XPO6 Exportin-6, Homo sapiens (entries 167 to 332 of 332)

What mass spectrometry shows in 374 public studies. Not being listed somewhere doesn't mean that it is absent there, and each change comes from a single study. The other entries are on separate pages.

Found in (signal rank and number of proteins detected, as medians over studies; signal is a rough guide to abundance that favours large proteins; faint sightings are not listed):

- Panc 10.05 cells: no. 3500 of 5500 (1 study)
- MFM223 and MDA-MB-231 cells: no. 4000 of 6900 (1 study)
- A375R cells: no. 3600 of 5600 (1 study)
- H441 cells: no. 4200 of 7700 (2 studies, 4100 to 4300)
- LS1034 cells: no. 4200 of 7900 (1 study)
- SH-SY5Y cells: no. 4400 of 8400 (9 studies, middle half 3800 to 4700)
- MDA-MB-468 cells: no. 4300 of 8200 (2 studies, 3500 to 5100)
- Calu-3 cells (Homo sapiens with Severe acute respiratory syndrome coronavirus 2): no. 4100 of 7400 (3 studies, 2300 to 4400)
- ME-1 cells: no. 3600 of 5800 (1 study)
- DU145 cells: no. 3800 of 6200 (2 studies, 3800 to 3900)
- SUM159PT cells: no. 3900 of 6400 (2 studies, 2900 to 4800)
- QBI-293 cells: no. 4100 of 7000 (1 study)
- Caco-2 cells (Homo sapiens with Severe acute respiratory syndrome coronavirus 2): no. 4200 of 7400 (1 study)
- GAMG cells: no. 4100 of 7000 (2 studies, 4000 to 4200)
- NCI-H292 cells: no. 3800 of 6000 (1 study)
- NB4 cells: no. 3800 of 6000 (1 study)
- KM12L4a cells: no. 3800 of 5600 (1 study)
- pancreatic cancer cells: no. 4200 of 7000 (2 studies)
- iPSC-derived neuronal cells: no. 4400 of 7600 (1 study)
- ARPE-19 cells: no. 4600 of 8300 (1 study)
- iPSC-derived neurons: no. 4500 of 8100 (3 studies, 3400 to 4800)
- T47D cells: no. 3900 of 5900 (3 studies, 2900 to 4000)
- osteosarcoma cells: no. 4200 of 7100 (1 study)
- brain: no. 4000 of 6300 (1 study)
- cholangiocytes: no. 4400 of 7500 (1 study)
- PANC-1 cells: no. 4600 of 8400 (3 studies, 3400 to 4700)
- MM.1S cells: no. 4200 of 7000 (3 studies, 3400 to 4800)
- Flp-In 293 cells: no. 4500 of 7700 (1 study)
- HT-29 cells: no. 4700 of 8300 (4 studies, 4200 to 5000)
- CD8+ CAR-T cells: no. 4100 of 6400 (1 study)
- HFFF-TERT fibroblasts (Homo sapiens with Vaccinia virus): no. 4300 of 6900 (2 studies, 3700 to 4800)
- KCNR cells: no. 4800 of 8700 (1 study)
- memory T cells: no. 3800 of 5500 (1 study)
- osteoblasts: no. 4300 of 7100 (1 study)
- HFFF-TERT fibroblasts: no. 4300 of 6900 (2 studies, 3600 to 4900)
- giant cell tumor of bone cells: no. 4300 of 7000 (1 study)
- HMy2.C1R cells: no. 4500 of 7700 (1 study)
- iPSC-derived cardiac cells: no. 4300 of 6800 (1 study)
- MCF7 and T47D cells: no. 4500 of 7400 (1 study)
- Ewing sarcoma xenograft tumors (Homo sapiens with Mus musculus): no. 3900 of 5600 (1 study)
- ovarian clear cell carcinoma cells: no. 4100 of 6100 (1 study)
- kidney endothelial cells: no. 4800 of 8500 (1 study)
- Hep3B2.1-7 cells: no. 4200 of 6600 (1 study)
- brain endothelial cells: no. 4800 of 8500 (1 study)
- HepG2 cells: no. 4700 of 8200 (7 studies, 600 to 5900)
- A673 cells: no. 4200 of 6300 (1 study)
- ovarian tumor: no. 5000 of 8900 (1 study)
- foreskin fibroblasts: no. 4500 of 7200 (1 study)
- iPSC-derived cardiomyocytes: no. 4300 of 6500 (3 studies, 4100 to 6500)
- SW1990 cells: no. 4400 of 7000 (1 study)
- dermal fibroblasts: no. 4600 of 7500 (2 studies, 4200 to 4900)
- aortic endothelial cells: no. 4900 of 8600 (1 study)
- AML cells: no. 4300 of 6600 (1 study)
- TT cells: no. 4800 of 8100 (1 study)
- MCF10A cells: no. 4600 of 7300 (4 studies, 2700 to 4900)
- A549 cells: no. 4700 of 7700 (8 studies, middle half 4100 to 4900)
- 2-cell embryo: no. 4200 of 6100 (1 study)
- SET-2 cells: no. 4100 of 5900 (1 study)
- cardiac endothelial cells: no. 4900 of 8400 (1 study)
- germinal vesicle oocytes: no. 4200 of 6000 (1 study)
- A549 cells (Homo sapiens with Influenza A virus): no. 4600 of 7300 (2 studies, 3000 to 6200)
- PC-3 cells: no. 4700 of 7500 (4 studies, 4300 to 5000)
- SEM cells: no. 4900 of 8100 (1 study)
- lung endothelial cells: no. 5000 of 8500 (1 study)
- fibroblasts: no. 4700 of 7500 (2 studies, 4600 to 4800)
- embryonic stem cells: no. 5300 of 9300 (2 studies, 5000 to 5600)
- BJ-5ta cells: no. 4400 of 6400 (1 study)
- sperm: no. 4500 of 6800 (2 studies, 3300 to 5800)
- NCI-H660 cells: no. 5400 of 9500 (1 study)
- organotypic epidermis: no. 4600 of 6700 (1 study)
- iPSC-derived retinal pigment epithelium: no. 4900 of 7600 (1 study)
- HEK293 Flp-In cells: no. 5100 of 8400 (1 study)
- SK-MEL-2 cells: no. 4500 of 6600 (1 study)
- patient-derived tumoroids: no. 4600 of 6600 (1 study)
- fibroblasts (Homo sapiens with Murine respirovirus): no. 4800 of 7300 (1 study)
- HFFF2 cells (Homo sapiens with Human betaherpesvirus 5): no. 4600 of 6800 (1 study)
- SW480 cells: no. 5200 of 8500 (3 studies, 3000 to 5800)
- blood outgrowth endothelial cells: no. 5300 of 8300 (1 study)
- WM239A cells: no. 4900 of 7200 (1 study)
- liver endothelial cells: no. 5400 of 8400 (1 study)
- A-498 cells: no. 5100 of 7400 (1 study)
- BT-20 cells: no. 5300 of 8100 (1 study)
- leukemic stem/progenitor cells: no. 5300 of 7800 (1 study)
- mobilized peripheral blood CD34+ cells: no. 5400 of 8300 (1 study)
- lung: no. 5700 of 8800 (1 study)
- iPSC-derived neural cells: no. 5500 of 8300 (1 study)
- endothelial colony forming cells: no. 5500 of 8300 (1 study)
- RC-K8 cells: no. 5400 of 7800 (1 study)
- medulloblastoma: no. 5500 of 8200 (1 study)
- medulloblastoma tumor: no. 5600 of 8300 (1 study)
- iPSC-derived macrophages: no. 6300 of 9100 (1 study)

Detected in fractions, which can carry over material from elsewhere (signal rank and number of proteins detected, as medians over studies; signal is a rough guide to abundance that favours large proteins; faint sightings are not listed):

- SHEP21N cells, membranes: no. 300 of 3200 (1 study)
- SiHa cells, cytoplasm: no. 480 of 2200 (1 study)
- C-33 A cells, cytoplasm: no. 500 of 2300 (1 study)
- HEK293F cells, nucleus: no. 1200 of 5100 (1 study)
- IMR-90 cells, insoluble fraction: no. 1600 of 7300 (1 study)

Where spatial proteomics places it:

- cytosol: U2OS cells, NCI-H1568 cells, NCI-H1975 cells, HEK293 cells, SGBS adipocytes, SGBS preadipocytes, CFBE41o- cells
- cytosol, including cytoskeleton: HCC827 cells, NCI-H322 cells

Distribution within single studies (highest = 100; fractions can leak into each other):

- RKO cells 100, induced pluripotent stem cells 61, HT-29 cells 40
- SKM-1 cells 100, KG-1 cells 93, U-937 cells 89, OCI-AML3 cells 77, down to Kasumi-1 cells 26
- KYSE-270 cells 100, SU.86.86 cells 90, TT cells 60, COR-L24 cells 32
- NCI-H1975 cells 100, BLM cells 90, A431 cells 74, SK-MEL-147 cells 70, down to MCF7 cells 45
- fractions of neural stem cells: cytosol 100, whole 75, nucleus 22
- K562 cells 100, NOMO-1 cells 66, MOLM-16 cells 45

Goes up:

- 22Rv1 prostate cancer cells vs benign RWPE-1 cells, both in MEM, in human 22Rv1 prostate cancer cells vs human RWPE-1 benign prostate epithelial cells: 1.5-fold (n=3)
- EBV infection (4 days) vs uninfected, in primary B cells isolated from human peripheral blood and cultured: 1.4-fold (n=3)
- SARS-CoV-2 infection (24 h) vs mock, in human Calu-3 cells: 1.5-fold (n=3)
- doxycycline-induced EWSR1-FLI1 knockdown vs untreated, in human EW-1 Ewing sarcoma cells with doxycycline-inducible EWSR1-FLI1 shRNA: 1.8-fold (n=3)
- day 4 vs day 0 of neuronal differentiation, in H9 human embryonic stem cells differentiating into induced neurons by NGN2 induction: 1.4-fold (n=2)
- day 6 vs day 0 of neuronal differentiation, in H9 human embryonic stem cells differentiating into induced neurons by NGN2 induction: 1.4-fold (n=2)
- LNCaP prostate cancer cells vs benign RWPE-1 cells, both in MEM, in human LNCaP prostate cancer cells vs human RWPE-1 benign prostate epithelial cells: 1.7-fold (n=3)
- 12 h after enzymatic dissociation vs undissociated monolayer, in human induced pluripotent stem cell-derived retinal pigment epithelium monolayers: 1.5-fold (n=3)
- 48 h after enzymatic dissociation vs undissociated monolayer, in human induced pluripotent stem cell-derived retinal pigment epithelium monolayers: 1.6-fold (n=3)
- differentiated vs undifferentiated, wild type, in human SH-SY5Y neuroblastoma cells: 1.8-fold (n=3)
- TBXT-inhibiting DARPin D4 vs control DARPin E3_5, both with non-targeting sgRNA, in human UM-Chor1 chordoma cells expressing Cas9: 1.5-fold (n=3)

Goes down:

- 6 Gy irradiation (48 h) vs untreated, in PBRM1 knockout cells, in human 1BR3-hTERT immortalized fibroblasts: 1.4-fold (n=2)
- thalidomide-degrader-resistant vs parental, in human A1847 ovarian cancer cells: 2.1-fold (n=4)
- CR-1-31-B (10 nM, 36 h) vs DMSO, in human A375 melanoma cells: 1.8-fold (n=4)
- tazemetostat vs DMSO, wild-type HIV-1 infection, in human CD4+ T cells infected in vitro with wild-type HIV-1: 2.2-fold (n=6)
- embryoid bodies vs iPSCs, in embryoid bodies differentiated from human hi12 iPSCs vs human hi12 induced pluripotent stem cells: 1.3-fold (n=3)
- gefitinib-resistant HCC827/GR vs parental HCC827, in human HCC827 lung adenocarcinoma cells: 14-fold (n=3)
- indisulam (24 h) vs DMSO, in human HCT116 cells: 1.7-fold (n=6)
- COX6B1 knockout vs wild type, in human HEK293 cells: 1.6-fold (n=3)
- venetoclax-azacitidine resistant subline vs parental, in human HL-60 acute myeloid leukemia cells: 2.5-fold (n=4)
- narciclasine (24 h) vs DMSO, in human HMC3 microglial cells: 1.7-fold (n=3)
- miR-940 overexpression vs control pre-miR transfection, in human HT-1080 fibrosarcoma cells: 2-fold (n=4)
- ATG12 knockout vs wild type, in day-12 induced neurons derived from human H9 embryonic stem cells: 1.4-fold (n=3)
- day 60 vs day 5 of maturation, wild type, in human iPSC-derived cardiomyocytes: 6.8-fold (n=3)
- day 10 of neuronal differentiation vs undifferentiated iPSCs, in human KOLF2.1J iPSCs differentiated into neurons in culture: 1.6-fold (n=5)
- day 14 of neuronal differentiation vs undifferentiated iPSCs, in human KOLF2.1J iPSCs differentiated into neurons in culture: 2.7-fold (n=5)
- day 21 of neuronal differentiation vs undifferentiated iPSCs, in human KOLF2.1J iPSCs differentiated into neurons in culture: 2.6-fold (n=5)
- day 28 of neuronal differentiation vs undifferentiated iPSCs, in human KOLF2.1J iPSCs differentiated into neurons in culture: 2.7-fold (n=5)
- day 5 vs day 3 of doxycycline-induced NGN3 differentiation, in human NGN3-inducible iPSC-derived neurons (NGN3m line) differentiated in culture: 1.9-fold (n=3)
- day 4 of differentiation vs day 0 iPSCs, in human Ff-I01 iPSCs differentiated into hepatocyte-like cells in 2D culture: 1.6-fold (n=2)
- day 7 of differentiation vs day 0 iPSCs, in human Ff-I01 iPSCs differentiated into hepatocyte-like cells in 2D culture: 2.4-fold (n=3)
- day 9 of differentiation vs day 0 iPSCs, in human Ff-I01 iPSCs differentiated into hepatocyte-like cells in 2D culture: 1.9-fold (n=3)
- day 11 of differentiation vs day 0 iPSCs, in human Ff-I01 iPSCs differentiated into hepatocyte-like cells in 2D culture: 2.2-fold (n=3); this study has 3 more such comparisons
- activation for 18 h vs unstimulated, in human Jurkat T cells: 1.5-fold (n=3)
- PMA vs untreated, in SNORD98-inactivated cells, in human K562 cells with SNORD98 gene inactivated: 1.7-fold (n=4)
- PMA vs untreated, in SNORD91A-inactivated cells, in human K562 cells with SNORD91A gene inactivated: 1.7-fold (n=4)
- differentiation day 1 (24 h) vs proliferating myoblasts (day -1), in immortalized human KM155C25 skeletal muscle satellite cells: 1.3-fold (n=3)
- compound T (48 h) vs DMSO, in human LNCaP cells: 2.3-fold (n=3)
- day 15 of differentiation vs day 0, wild type, in human LUHMES cells differentiated towards neurons in culture: 1.7-fold (n=3)
- day 10 vs day 1 of differentiation, with IGF1, in primary human myotubes differentiated in culture from skeletal muscle myoblasts in serum-free medium: 1.9-fold (n=4)
- RMC-7977 (168 h) vs DMSO, in human PANC-1 pancreatic cancer cells: 1.5-fold (n=3)
- compound T (48 h) vs DMSO, in human PC3 cells: 1.7-fold (n=3)
- retinoic acid (7 days) vs vehicle, in human SH-SY5Y neuroblastoma cells: quantified only in vehicle 7 d (n=3)
- FT671 vs DMSO, undifferentiated, in human SH-SY5Y neuroblastoma cells: 3-fold (n=3)
- differentiation for 10 days vs undifferentiated, wild type, in human SH-SY5Y neuroblastoma cells: 2.3-fold (n=3)
- MZ1-resistant vs parental, in human SUM159 breast cancer cells: 1.6-fold (n=4)
- reconditioning with whole blood vs decellularized, in tissue-engineered human veins: 1.6-fold (n=15)

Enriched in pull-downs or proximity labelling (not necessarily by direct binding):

- V5-FFAR2 pull-down vs V5-EGFP pull-down, both after IFNα, in anti-V5 pull-downs from human A549 cells expressing doxycycline-induced V5-tagged proteins: quantified only in FFAR2 IFN (n=3)
- APEX2-ULK1 vs APEX2 alone, both with FIP200 siRNA, in APEX2 proximity-labelling streptavidin pull-downs from human HEK293 Flp-In T-REx cells: 2.3-fold (n=3)
- anti-CCT3 IP vs mock IgG IP, nuclear fraction, in pull-downs from the nuclear fraction of DSP-crosslinked human HEK293-F cells: quantified only in nucleus CCT3 (n=4)
- ARL6IP1 homodimer (V1-ARL6IP1/V2-ARL6IP1) pull-down vs Venus control, in GFP-Trap pull-downs from human HEK293T cells transiently expressing split-Venus constructs: 2.3-fold (n=3)
- ARL6IP1-FAM134B heterodimer (V1-ARL6IP1/V2-FAM134B) pull-down vs Venus control, in GFP-Trap pull-downs from human HEK293T cells transiently expressing split-Venus constructs: 3.7-fold (n=3)
- BioID2-LRRK2 pull-down vs BioID2 tag alone, in BioID2 streptavidin pull-downs from human HEK293T cells: 4.6-fold (n=9)

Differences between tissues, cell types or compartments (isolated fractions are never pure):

- nucleus vs cytosol, resting cells, in Homo sapiens CD4+ T cells: 2.8-fold lower (n=3)
- membrane/organelle fraction vs cytosol, resting cells, in Homo sapiens CD4+ T cells: 3-fold lower (n=3)
- nuclear fraction vs cytoplasmic fraction, in Homo sapiens HEK293F cells: 3.6-fold higher (n=4)
- HT-29 cells vs iPSCs, in Homo sapiens: 1.4-fold lower (n=3)
- nucleus vs whole cell input, in human neural stem cells: 3-fold lower (n=4)
- nucleus vs cytosol, in human neural stem cells: 3.9-fold lower (n=4)
- RKO cells vs iPSCs, in Homo sapiens: 1.6-fold higher (n=3)

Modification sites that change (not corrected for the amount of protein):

- S224 phosphorylation (Q96QU8): 10% serum (10 min) vs untreated, in human HaCaT cells: 2.2-fold lower (n=4)
- S224 phosphorylation (Q96QU8): cisplatin for 24 h vs untreated, V5-CT45 cells, in human OVCAR5 ovarian cancer cells: 3.3-fold higher (n=4)